## BT_3566 (Glycoamylase-like domain-containing protein), Bacteroides thetaiotaomicron [Q8A1U2]

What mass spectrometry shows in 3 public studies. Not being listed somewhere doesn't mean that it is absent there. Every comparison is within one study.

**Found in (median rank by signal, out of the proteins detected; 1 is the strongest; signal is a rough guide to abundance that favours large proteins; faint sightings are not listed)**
  cultured cells — #970 of 2000 (2 studies, 880 to 1100)

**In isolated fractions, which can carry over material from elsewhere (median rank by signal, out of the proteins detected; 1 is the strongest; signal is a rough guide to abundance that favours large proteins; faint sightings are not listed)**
  cultured cells, membranes — #660 of 3200 (1 study)

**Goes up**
  BT1221 (G6PDH) deletion vs wild type — whole cells of Bacteroides thetaiotaomicron VPI-5482 — 22× (n=6)
  rokA (glucokinase) deletion vs wild type — whole cells of Bacteroides thetaiotaomicron VPI-5482 — 22× (n=5)
  rokA deletion in ppGpp0 background vs ppGpp0 alone — whole cells of Bacteroides thetaiotaomicron VPI-5482 — 13× (n=6)

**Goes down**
  bamH deletion vs wild type — total membrane fraction of Bacteroides thetaiotaomicron VPI-5482 cultured anaerobically in rich medium — 2.1× (n=3)
  ppGpp0 in rokA deletion vs rokA deletion alone — whole cells of Bacteroides thetaiotaomicron VPI-5482 — 1.7× (n=5)